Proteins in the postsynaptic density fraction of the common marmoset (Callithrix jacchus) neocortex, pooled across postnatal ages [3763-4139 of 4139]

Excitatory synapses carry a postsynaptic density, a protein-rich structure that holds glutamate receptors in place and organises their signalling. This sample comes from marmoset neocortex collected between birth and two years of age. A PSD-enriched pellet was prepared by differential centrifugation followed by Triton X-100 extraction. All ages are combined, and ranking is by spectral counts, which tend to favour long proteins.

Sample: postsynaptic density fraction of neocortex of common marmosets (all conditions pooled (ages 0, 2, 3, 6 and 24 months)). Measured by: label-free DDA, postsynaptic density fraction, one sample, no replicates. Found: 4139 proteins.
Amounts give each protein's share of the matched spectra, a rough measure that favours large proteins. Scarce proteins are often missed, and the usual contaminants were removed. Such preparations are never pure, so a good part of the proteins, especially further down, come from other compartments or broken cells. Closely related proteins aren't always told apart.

Rank	Gene or accession	Protein name	Abundance (ppm)
3763	gi1060950935	LOW QUALITY PROTEIN: anaphase-promoting complex subunit 1	14
3764	gi1060956700	testis-specific Y-encoded-like protein 5	14
3765	gi1060960890	atypical kinase ADCK3, mitochondrial	14
3766	gi1060972398	NEDD8-conjugating enzyme Ubc12	14
3767	gi1060977319	sphingosine 1-phosphate receptor 5	14
3768	gi1060982996	syntaxin-18	14
3769	gi1061004868	ATP-dependent RNA helicase DDX18	14
3770	gi1061011509	RING finger protein 11	14
3771	gi1061019926	transcription factor E3	14
3772	gi1061020632	histone deacetylase 6	14
3773	gi296193570	H/ACA ribonucleoprotein complex subunit 2 isoform X1	14
3774	gi532503730	cyclin-dependent kinase 18 isoform b	14
3775	gi296208105	nuclear factor 1 A-type isoform X3	14
3776	gi390461898	ephrin type-A receptor 7 isoform X1	14
3777	gi1061006381	insulin-like growth factor-binding protein 5	14
3778	gi390458914	ataxin-10	14
3779	gi296234655	isochorismatase domain-containing protein 2 isoform X1	14
3780	gi296228285	oxysterol-binding protein-related protein 10 isoform X1	14
3781	gi296209034	protein PTHB1	14
3782	gi296194114	LOW QUALITY PROTEIN: tetratricopeptide repeat protein 37	14
3783	gi296190910	prostaglandin E synthase 2 isoform X1	14
3784	gi296189894	LOW QUALITY PROTEIN: endoplasmic reticulum metallopeptidase 1	14
3785	gi296188856	dnaJ homolog subfamily C member 3	14
3786	gi1060994386	calcium/calmodulin-dependent protein kinase kinase 1 isoform X1	14
3787	gi532445989	WD repeat domain phosphoinositide-interacting protein 2 isoform c	14
3788	gi1060982700	protein FAM184B isoform X1	14
3789	gi1060977233	leucine-rich repeat and fibronectin type III domain-containing protein 1 isoform X1	14
3790	gi1060967890	adenine phosphoribosyltransferase	14
3791	gi1060967814	adhesion G-protein coupled receptor G1 isoform X1	14
3792	gi1060943325	tumor protein p53-inducible protein 11 isoform X1	14
3793	gi1060943237	RNA cytidine acetyltransferase	14
3794	gi1060941235	LOW QUALITY PROTEIN: cullin-5	14
3795	gi296233279	phosphatidylinositol 3-kinase regulatory subunit beta	14
3796	gi390460677	28S ribosomal protein S18c, mitochondrial isoform X1	14
3797	gi390474818	low molecular weight phosphotyrosine protein phosphatase isoform X1	14
3798	gi390480783	yjeF N-terminal domain-containing protein 3	14
3799	gi532213191	ankyrin repeat domain-containing protein SOWAHC	14
3800	gi532509835	protein lunapark	14
3801	gi532517638	TRAF-type zinc finger domain-containing protein 1	14
3802	gi675645351	LOW QUALITY PROTEIN: multiple C2 and transmembrane domain-containing protein 1	14
3803	gi675657543	uridine-cytidine kinase-like 1 isoform X1	14
3804	gi675659191	glycerophosphodiester phosphodiesterase domain-containing protein 1 isoform X1	14
3805	gi675664675	contactin-associated protein-like 5	14
3806	gi675671109	heparan sulfate 2-O-sulfotransferase 1 isoform X1	14
3807	gi675684754	LOW QUALITY PROTEIN: E1A-binding protein p400	14
3808	gi675719670	fibulin-7 isoform X1	14
3809	gi675726174	interleukin-1 receptor accessory protein isoform X1	14
3810	gi675741564	choline-phosphate cytidylyltransferase A	14
3811	gi675753757	acyl-CoA synthetase family member 3, mitochondrial isoform X1	14
3812	gi675761718	platelet-activating factor acetylhydrolase IB subunit gamma	14
3813	gi675761739	LOW QUALITY PROTEIN: hormone-sensitive lipase	14
3814	gi532289124	rho GTPase-activating protein 20 isoform 1	14
3815	gi532285494	plakophilin-2 isoform 2a	14
3816	gi532280894	segment polarity protein dishevelled homolog DVL-3	14
3817	gi390463006	Y-box-binding protein 2	14
3818	gi532509368	GRB2-associated-binding protein 2 isoform a	14
3819	gi675705699	heme oxygenase 2	14
3820	gi532514010	AT-rich interactive domain-containing protein 1A isoform a	14
3821	gi532523728	chromodomain-helicase-DNA-binding protein 4	14
3822	gi532508730	tropomyosin beta chain isoform 2	14
3823	gi1060955003	LOW QUALITY PROTEIN: calcium/calmodulin-dependent protein kinase type 1	14
3824	gi1060973540	potassium/sodium hyperpolarization-activated cyclic nucleotide-gated channel 2	14
3825	gi675747100	calpain-2 catalytic subunit	14
3826	gi675723920	DNA (cytosine-5)-methyltransferase 3A isoform X1	14
3827	gi675696862	serpin H1	14
3828	gi675671184	volume-regulated anion channel subunit LRRC8D isoform X1	14
3829	gi675670212	nucleoporin NDC1 isoform X1	14
3830	gi675661726	tether containing UBX domain for GLUT4 isoform X3	14
3831	gi532514234	pro-interleukin-16 isoform 3	14
3832	gi532284004	receptor-type tyrosine-protein phosphatase O isoform a precursor	14
3833	gi296203576	nucleoporin p58/p45	14
3834	gi296191289	arrestin domain-containing protein 1 isoform X1	14
3835	gi296188907	propionyl-CoA carboxylase alpha chain, mitochondrial isoform X1	14
3836	gi1061020887	melanoma-associated antigen D4 isoform X1	14
3837	gi1061016916	mitogen-activated protein kinase kinase kinase 12 isoform X1	14
3838	gi1060990650	pre-mRNA-processing factor 6	14
3839	gi1060955102	phosphatidate cytidylyltransferase, mitochondrial isoform X1	14
3840	gi1060947019	nucleolar RNA helicase 2	14
3841	gi1060940881	erythrocyte membrane protein band 4.2	14
3842	gi675638339	protein unc-13 homolog B isoform X5	11
3843	gi675643430	protein diaphanous homolog 1 isoform X1	11
3844	gi675641357	parvalbumin alpha isoform X1	11
3845	gi675635924	dedicator of cytokinesis protein 9 isoform X4	11
3846	gi532508982	CCR4-NOT transcription complex subunit 10 isoform 1	11
3847	gi627761032	RANBP2, partial	11
3848	gi1060939094	heterogeneous nuclear ribonucleoproteins C1/C2 isoform X1	11
3849	gi675712749	serine/threonine-protein phosphatase 2A 55 kDa regulatory subunit B delta isoform isoform X1	11
3850	gi675643351	LOW QUALITY PROTEIN: protocadherin alpha-10	11
3851	gi1060950462	microtubule cross-linking factor 1 isoform X1	11
3852	gi532443619	serine/threonine-protein kinase A-Raf isoform 1	11
3853	gi675652455	LOW QUALITY PROTEIN: BTB/POZ domain-containing protein 9	11
3854	gi675652253	high mobility group protein HMG-I/HMG-Y isoform X3	11
3855	gi675688012	neuroendocrine protein 7B2 isoform X1	11
3856	gi675657566	sterile alpha motif domain-containing protein 10	11
3857	gi675658493	beclin-1 isoform X1	11
3858	gi675659035	STE20-related kinase adapter protein alpha isoform X1	11
3859	gi675665381	cyclic AMP-responsive element-binding protein 1	11
3860	gi675667734	protein RER1	11
3861	gi675670565	adenylate kinase 4, mitochondrial isoform X1	11
3862	gi675677511	probable 28S rRNA (cytosine(4447)-C(5))-methyltransferase isoform X1	11
3863	gi532520868	serine/threonine-protein kinase ULK1	11
3864	gi675698498	spondin-1 isoform X1	11
3865	gi675743897	RUN and SH3 domain-containing protein 1 isoform X1	11
3866	gi675750161	RAC-gamma serine/threonine-protein kinase isoform X1	11
3867	gi675759161	transmembrane protein 59-like isoform X1	11
3868	gi1060957263	beta-1-syntrophin	11
3869	gi1060938559	semaphorin-6D isoform X1	11
3870	gi532503382	COMM domain-containing protein 3	11
3871	gi296225621	succinyl-CoA ligase	11
3872	gi296199160	clavesin-2	11
3873	gi296200874	neurotensin receptor type 1	11
3874	gi296210212	transmembrane and ubiquitin-like domain-containing protein 1	11
3875	gi296211880	coatomer subunit zeta-1	11
3876	gi296218657	multifunctional methyltransferase subunit TRM112-like protein	11
3877	gi296219343	ras-related protein Rab-26	11
3878	gi296219890	bolA-like protein 2 isoform X1	11
3879	gi296222484	GRB2-associated and regulator of MAPK protein 1 isoform X1	11
3880	gi296222758	protein ERGIC-53	11
3881	gi296225393	nischarin isoform X1	11
3882	gi296225996	selenocysteine-specific elongation factor	11
3883	gi1060939626	ATP synthase subunit s, mitochondrial isoform X1	11
3884	gi296236161	NTF2-related export protein 2 isoform X2	11
3885	gi324707972	transmembrane emp24 domain-containing protein 7 precursor	11
3886	gi390470166	gastrin/cholecystokinin type B receptor	11
3887	gi390475557	CD166 antigen isoform X1	11
3888	gi391852801	DNA repair protein XRCC4	11
3889	gi532201341	proline dehydrogenase 1, mitochondrial isoform 1 precursor	11
3890	gi532218477	serine/arginine-rich splicing factor 11 isoform 1	11
3891	gi532279300	pleckstrin homology domain-containing family A member 1 isoform 1	11
3892	gi532288306	transaldolase	11
3893	gi532443585	thioredoxin-related transmembrane protein 4 precursor	11
3894	gi296197571	tripartite motif-containing protein 26	11
3895	gi296189052	protein sprouty homolog 2	11
3896	gi1061016674	spermatogenesis-associated serine-rich protein 2 isoform X1	11
3897	gi1061010564	AT-hook DNA-binding motif-containing protein 1	11
3898	gi675640448	ubiquitin fusion degradation protein 1 homolog isoform X1	11
3899	gi1060942464	protein FAM168A isoform X1	11
3900	gi1060943996	coiled-coil domain-containing protein 88B	11
3901	gi1060945303	axin-1 isoform X1	11
3902	gi1060945713	E3 ubiquitin-protein ligase MGRN1	11
3903	gi1060953963	F-box/SPRY domain-containing protein 1	11
3904	gi1060955804	centrosomal protein of 97 kDa isoform X1	11
3905	gi1060958935	TBC1 domain family member 5	11
3906	gi1060959041	centrosome-associated protein 350 isoform X2	11
3907	gi1060959919	regulation of nuclear pre-mRNA domain-containing protein 2 isoform X1	11
3908	gi1060960391	solute carrier family 25 member 44	11
3909	gi1060962165	argininosuccinate lyase	11
3910	gi1060966939	WD repeat-containing protein 59	11
3911	gi1060967892	trafficking protein particle complex subunit 2-like protein isoform X1	11
3912	gi1060982811	ADP-ribosyl cyclase/cyclic ADP-ribose hydrolase 2 isoform X1	11
3913	gi1060983621	solute carrier family 22 member 23	11
3914	gi1060989225	interactor protein for cytohesin exchange factors 1 isoform X1	11
3915	gi1060993817	protein FAM217B isoform X1	11
3916	gi1060995505	next to BRCA1 gene 1 protein	11
3917	gi532514788	delta-1-pyrroline-5-carboxylate dehydrogenase, mitochondrial isoform a precursor	11
3918	gi1061005108	PTB domain-containing engulfment adapter protein 1 isoform X1	11
3919	gi1061001830	migration and invasion enhancer 1 isoform X2	11
3920	gi1060941930	galactosylgalactosylxylosylprotein 3-beta-glucuronosyltransferase 1 isoform X1	11
3921	gi532514298	calcium/calmodulin-dependent protein kinase type II subunit delta isoform 3	11
3922	gi675704634	SUMO-conjugating enzyme UBC9	11
3923	gi390473171	vesicle transport through interaction with t-SNAREs homolog 1A isoform X1	11
3924	gi532283304	protocadherin-11 X-linked isoform c precursor	11
3925	gi532289846	lactadherin isoform a preproprotein	11
3926	gi532329997	transcription elongation factor A protein-like 5	11
3927	gi532441313	focadhesin	11
3928	gi532519584	proline-rich protein 12	11
3929	gi675648306	nephronectin isoform X1	11
3930	gi675659841	GPI transamidase component PIG-S isoform X1	11
3931	gi675664628	transmembrane protein 177	11
3932	gi675668870	regulator of chromosome condensation isoform X1	11
3933	gi675695554	thymocyte nuclear protein 1 isoform X1	11
3934	gi675702087	O-acetyl-ADP-ribose deacetylase MACROD1	11
3935	gi675715835	LOW QUALITY PROTEIN: EMILIN-2	11
3936	gi390462942	LOW QUALITY PROTEIN: ubiquitin carboxyl-terminal hydrolase 43	11
3937	gi675729109	protein FAM107A isoform X1	11
3938	gi675761071	28S ribosomal protein S12, mitochondrial	11
3939	gi675761730	transmembrane protein 145	11
3940	gi296226776	stathmin-2 isoform X1	11
3941	gi675644848	sorting nexin-2 isoform X1	11
3942	gi1061018309	5'-AMP-activated protein kinase subunit beta-1	11
3943	gi1061019976	LOW QUALITY PROTEIN: FYVE, RhoGEF and PH domain-containing protein 1	11
3944	gi296222127	DNA polymerase beta isoform X1	11
3945	gi390479473	alpha-1B-glycoprotein isoform X3	11
3946	gi532327497	hsp70-binding protein 1	11
3947	gi675735157	uncharacterized aarF domain-containing protein kinase 5 isoform X1	11
3948	gi675758716	A-kinase anchor protein 8 isoform X1	11
3949	gi390465996	acyl-coenzyme A thioesterase 11 isoform X1	11
3950	gi675741596	UAP56-interacting factor isoform X1	11
3951	gi390458928	LOW QUALITY PROTEIN: dol-P-Man:Man(7)GlcNAc(2)-PP-Dol alpha-1,6-mannosyltransferase	11
3952	gi1060975436	nucleus accumbens-associated protein 1	11
3953	gi1060952698	intraflagellar transport protein 172 homolog	11
3954	gi1060946872	dnaJ homolog subfamily C member 9	11
3955	gi1060946537	mitochondrial import inner membrane translocase subunit Tim23 isoform X1	11
3956	gi1060935329	elongator complex protein 1	11
3957	gi675661366	phosphoribosyl pyrophosphate synthase-associated protein 1 isoform X1	11
3958	gi532520004	E3 ubiquitin-protein ligase Praja-1 isoform a	11
3959	gi296204048	tyrosine-protein kinase Fes/Fps	11
3960	gi1060963785	RUN and FYVE domain-containing protein 1 isoform X2	11
3961	gi390457959	nuclear factor 1 B-type isoform X1	11
3962	gi1060961541	6-phosphofructo-2-kinase/fructose-2,6-bisphosphatase 2 isoform X1	11
3963	gi1060971986	RNA polymerase II-associated factor 1 homolog	11
3964	gi1060973409	insulin receptor	11
3965	gi374081836	thioredoxin reductase 1, cytoplasmic	11
3966	gi1060977240	zinc finger protein neuro-d4	11
3967	gi296192835	cell division cycle protein 23 homolog isoform X1	11
3968	gi296233537	leucine-rich repeat LGI family member 4	11
3969	gi296224708	ATP-binding cassette sub-family F member 3	11
3970	gi296207300	nucleolar protein of 40 kDa	11
3971	gi296207071	chloride intracellular channel protein 4 isoform X2	11
3972	gi296202782	insulin-like growth factor-binding protein 4	11
3973	gi296194343	ectoderm-neural cortex protein 1	11
3974	gi1061013984	islet cell autoantigen 1 isoform X6	11
3975	gi1060995735	serine/threonine-protein kinase ULK2 isoform X1	11
3976	gi1060991924	receptor-type tyrosine-protein phosphatase alpha	11
3977	gi1060984599	thioredoxin domain-containing protein 5	11
3978	gi296210100	LSM8 homolog, U6 small nuclear RNA associated	8.2
3979	gi296207694	probable rRNA-processing protein EBP2	8.2
3980	gi296207789	LOW QUALITY PROTEIN: E3 ubiquitin-protein ligase HECTD3	8.2
3981	gi296209251	brorin	8.2
3982	gi296207239	ATPase inhibitor, mitochondrial	8.2
3983	gi296215771	inositol-tetrakisphosphate 1-kinase isoform X1	8.2
3984	gi296211410	protein kinase C-binding protein NELL2	8.2
3985	gi296213638	Bardet-Biedl syndrome 4 protein isoform X1	8.2
3986	gi296214227	RAS guanyl-releasing protein 1	8.2
3987	gi296203086	protein tweety homolog 2 isoform X1	8.2
3988	gi296217993	LOW QUALITY PROTEIN: peroxisomal biogenesis factor 16	8.2
3989	gi296205097	signal transducer and activator of transcription 1-alpha/beta	8.2
3990	gi1061016426	periphilin-1 isoform X1	8.2
3991	gi296198059	TBC1 domain family member 22B	8.2
3992	gi296198035	peptidyl-prolyl cis-trans isomerase-like 1	8.2
3993	gi296219874	SAGA-associated factor 29	8.2
3994	gi1060969303	E3 ubiquitin-protein ligase TTC3 isoform X1	8.2
3995	gi1060971321	ras-interacting protein 1	8.2
3996	gi1060971853	LOW QUALITY PROTEIN: bifunctional polynucleotide phosphatase/kinase	8.2
3997	gi1060986870	potassium voltage-gated channel subfamily KQT member 5 isoform X5	8.2
3998	gi1060994377	tax1-binding protein 3	8.2
3999	gi1061002073	ATP-binding cassette sub-family B member 6, mitochondrial	8.2
4000	gi1061002094	LOW QUALITY PROTEIN: diacylglycerol kinase delta	8.2
4001	gi1061006442	protein lifeguard 3	8.2
4002	gi1061009963	solute carrier family 2, facilitated glucose transporter member 5	8.2
4003	gi1061010833	zinc finger protein 362 isoform X1	8.2
4004	gi1061013877	basic leucine zipper and W2 domain-containing protein 2 isoform X1	8.2
4005	gi1061014212	solute carrier family 25 member 40	8.2
4006	gi1061017076	E3 ubiquitin-protein ligase NRDP1	8.2
4007	gi1061017338	dual specificity tyrosine-phosphorylation-regulated kinase 2	8.2
4008	gi1061017873	nucleoporin Nup37 isoform X1	8.2
4009	gi1061018553	LOW QUALITY PROTEIN: nuclear receptor corepressor 2	8.2
4010	gi296194083	leucyl-cystinyl aminopeptidase isoform X1	8.2
4011	gi296197688	allograft inflammatory factor 1 isoform X1	8.2
4012	gi296219286	cytosolic Fe-S cluster assembly factor NUBP2 isoform X2	8.2
4013	gi532512258	trafficking protein particle complex subunit 11 isoform a	8.2
4014	gi296220937	phosphatidylinositol 4-kinase type 2-alpha	8.2
4015	gi296222395	ankyrin repeat domain-containing protein 29 isoform X1	8.2
4016	gi532514784	alpha-aminoadipic semialdehyde dehydrogenase isoform 1 precursor	8.2
4017	gi675636310	chromosome alignment-maintaining phosphoprotein 1	8.2
4018	gi675641098	phosphatidylinositol 4,5-bisphosphate 5-phosphatase A isoform X1	8.2
4019	gi675643027	probable ATP-dependent RNA helicase DDX46 isoform X1	8.2
4020	gi675644695	PDZ and LIM domain protein 4	8.2
4021	gi675645714	soluble lamin-associated protein of 75 kDa isoform X1	8.2
4022	gi675655451	gamma-glutamyltransferase 7 isoform X1	8.2
4023	gi675668935	LOW QUALITY PROTEIN: replication protein A 32 kDa subunit	8.2
4024	gi675670420	protein Hook homolog 1 isoform X1	8.2
4025	gi675672585	LOW QUALITY PROTEIN: pituitary adenylate cyclase-activating polypeptide type I receptor	8.2
4026	gi675692180	cleavage and polyadenylation specificity factor subunit 2	8.2
4027	gi675714071	lipoprotein lipase	8.2
4028	gi675728421	serine/threonine-protein kinase Nek4 isoform X1	8.2
4029	gi675745409	E3 ubiquitin-protein ligase RING2 isoform X2	8.2
4030	gi675756037	tubulin polyglutamylase complex subunit 1	8.2
4031	gi675758069	glucosidase 2 subunit beta	8.2
4032	gi675762526	coiled-coil domain-containing protein 9	8.2
4033	gi675763201	proline-rich AKT1 substrate 1 isoform X2	8.2
4034	gi675771806	LIM domain kinase 1	8.2
4035	gi1060962863	zinc finger protein 316	8.2
4036	gi532511812	fibroblast growth factor 13 isoform 2	8.2
4037	gi532511526	nucleoporin Nup43	8.2
4038	gi390478712	LOW QUALITY PROTEIN: anoctamin-8	8.2
4039	gi296230802	kinesin-like protein KIF26B	8.2
4040	gi296231118	Bardet-Biedl syndrome 2 protein isoform X1	8.2
4041	gi296233997	immunity-related GTPase family Q protein	8.2
4042	gi315630398	selenoprotein S	8.2
4043	gi390458205	glutamate receptor ionotropic, NMDA 3A	8.2
4044	gi390459076	E3 ubiquitin-protein ligase SMURF1 isoform X1	8.2
4045	gi390462646	GPI transamidase component PIG-T isoform X1	8.2
4046	gi390476601	WD repeat-containing protein 61 isoform X1	8.2
4047	gi390480413	prefoldin subunit 3 isoform X1	8.2
4048	gi532511194	putative G-protein coupled receptor 162 isoform 2	8.2
4049	gi532209585	1-phosphatidylinositol 4,5-bisphosphate phosphodiesterase delta-1 isoform 1	8.2
4050	gi532271192	G protein-regulated inducer of neurite outgrowth 2	8.2
4051	gi532327461	sulfide:quinone oxidoreductase, mitochondrial	8.2
4052	gi532331219	putative aminopeptidase NPEPL1 isoform 1	8.2
4053	gi532341621	DNA-directed RNA polymerase II subunit RPB1	8.2
4054	gi532442101	DNA ligase 4	8.2
4055	gi532445007	alpha/beta hydrolase domain-containing protein 10, mitochondrial isoform 1 precursor	8.2
4056	gi532504586	transcriptional repressor protein YY1	8.2
4057	gi1060968082	thymidine kinase 2, mitochondrial	8.2
4058	gi1060990770	formin-like protein 1	8.2
4059	gi1060955919	LOW QUALITY PROTEIN: leucine-rich repeat-containing protein 24	8.2
4060	gi675639433	GTPase-activating Rap/Ran-GAP domain-like protein 3 isoform X1	8.2
4061	gi296201349	ephrin-B3	8.2
4062	gi296203397	nuclear protein localization protein 4 homolog isoform X1	8.2
4063	gi296204680	growth factor receptor-bound protein 14	8.2
4064	gi296212689	ADP-ribosylation factor-like protein 1 isoform X2	8.2
4065	gi296213064	LOW QUALITY PROTEIN: heat shock protein beta-8	8.2
4066	gi296214948	nuclear export mediator factor NEMF isoform X1	8.2
4067	gi296229371	nicastrin isoform X1	8.2
4068	gi296232907	histone-arginine methyltransferase CARM1	8.2
4069	gi296233629	tubulin-folding cofactor B	8.2
4070	gi390460425	ankyrin repeat domain-containing protein 50	8.2
4071	gi390467972	palmitoyltransferase ZDHHC17 isoform X1	8.2
4072	gi532270692	short-chain specific acyl-CoA dehydrogenase, mitochondrial precursor	8.2
4073	gi532289654	quinone oxidoreductase isoform a	8.2
4074	gi532441335	pogo transposable element with ZNF domain isoform 1	8.2
4075	gi532503936	ATP-dependent DNA helicase Q1	8.2
4076	gi532514574	CREB-binding protein isoform a	8.2
4077	gi532523162	cohesin subunit SA-2 isoform a	8.2
4078	gi296189860	excitatory amino acid transporter 3	8.2
4079	gi166831595	RNA binding motif protein 12 (predicted)	8.2
4080	gi1061016702	LOW QUALITY PROTEIN: nck-associated protein 5-like	8.2
4081	gi1060932665	LOW QUALITY PROTEIN: collagen alpha-2(IV) chain	8.2
4082	gi296225513	filamin-B isoform X1	8.2
4083	gi532518590	ARF GTPase-activating protein GIT2 isoform 1	8.2
4084	gi532290974	caskin-2 isoform a	8.2
4085	gi532335793	adenylate cyclase type 6 isoform a	8.2
4086	gi675668555	ephrin type-B receptor 2 isoform X1	8.2
4087	gi1060948305	C-terminal-binding protein 2 isoform X2	8.2
4088	gi1061012291	volume-regulated anion channel subunit LRRC8C isoform X1	8.2
4089	gi1060938979	formin-1 isoform X1	8.2
4090	gi1061013750	hyccin	8.2
4091	gi1060940597	tryptophan--tRNA ligase, cytoplasmic	8.2
4092	gi1060952094	uncharacterized protein KIAA1841 homolog isoform X1	8.2
4093	gi1060954900	LOW QUALITY PROTEIN: histone-lysine N-methyltransferase SETMAR	8.2
4094	gi1060955211	intraflagellar transport protein 122 homolog	8.2
4095	gi1060975309	protein capicua homolog isoform X1	8.2
4096	gi1060986932	LOW QUALITY PROTEIN: collagen alpha-1(XII) chain	8.2
4097	gi1061007919	alpha-mannosidase 2x isoform X1	8.2
4098	gi675636750	fibronectin type-III domain-containing protein 3A isoform X1	8.2
4099	gi675645072	band 4.1-like protein 4A isoform X1	8.2
4100	gi1060955342	zinc finger protein 148	8.2
4101	gi675679406	autophagy-related protein 101	8.2
4102	gi296235531	melanoma-associated antigen D1	8.2
4103	gi532201057	coatomer subunit gamma-2	8.2
4104	gi675641658	ADP-ribosylation factor GTPase-activating protein 3 isoform X1	8.2
4105	gi675657576	regulator of G-protein signaling 19 isoform X2	8.2
4106	gi675671105	endophilin-B1 isoform X1	8.2
4107	gi675699271	LOW QUALITY PROTEIN: potassium voltage-gated channel subfamily A member 4	8.2
4108	gi1060933314	LOW QUALITY PROTEIN: collagen alpha-1(IV) chain	8.2
4109	gi1060935730	target of rapamycin complex 2 subunit MAPKAP1 isoform X1	8.2
4110	gi1060942364	UV radiation resistance-associated gene protein	8.2
4111	gi1060945451	ATP-binding cassette sub-family A member 3	8.2
4112	gi1060946044	UPF0505 protein C16orf62 homolog	8.2
4113	gi1060946341	myc-associated zinc finger protein	8.2
4114	gi1060946970	apoptosis-inducing factor 2	8.2
4115	gi1060948836	LOW QUALITY PROTEIN: synaptotagmin-4	8.2
4116	gi1060951186	LOW QUALITY PROTEIN: semaphorin-4C	8.2
4117	gi1060952708	translation initiation factor eIF-2B subunit delta isoform X1	8.2
4118	gi1060953164	myelin transcription factor 1-like protein isoform X1	8.2
4119	gi296205433	isocitrate dehydrogenase	8.2
4120	gi1061015304	metabotropic glutamate receptor 8 isoform X1	8.2
4121	gi1060989284	T-lymphoma invasion and metastasis-inducing protein 2 isoform X4	8.2
4122	gi1060970678	LOW QUALITY PROTEIN: adenomatous polyposis coli protein 2	8.2
4123	gi675691129	cytochrome c oxidase assembly protein COX16 homolog, mitochondrial isoform X2	8.2
4124	gi675708723	annexin A7 isoform X1	8.2
4125	gi675710515	MORN repeat-containing protein 4	8.2
4126	gi675716962	methyl-CpG-binding domain protein 1 isoform X1	8.2
4127	gi675721441	centrosomal protein of 68 kDa isoform X1	8.2
4128	gi675766809	WD repeat domain phosphoinositide-interacting protein 4 isoform X1	8.2
4129	gi675769292	neuronal migration protein doublecortin isoform X2	8.2
4130	gi1060994546	TOM1-like protein 2 isoform X1	8.2
4131	gi1060981949	protein furry homolog-like isoform X1	8.2
4132	gi532277656	transcription activator BRG1 isoform A	8.2
4133	gi296223470	hexokinase-2	8.2
4134	gi532330889	putative global transcription activator SNF2L1 isoform a	8.2
4135	gi296219186	putative RNA-binding protein Luc7-like 1 isoform X3	8.2
4136	gi296238068	double C2-like domain-containing protein beta	8.2
4137	gi1060973496	cAMP-specific 3',5'-cyclic phosphodiesterase 4C	8.2
4138	gi532348369	protocadherin gamma-A9 isoform 1 precursor	8.2
4139	gi700585126	retrotransposon-derived protein PEG10 isoform 1	8.2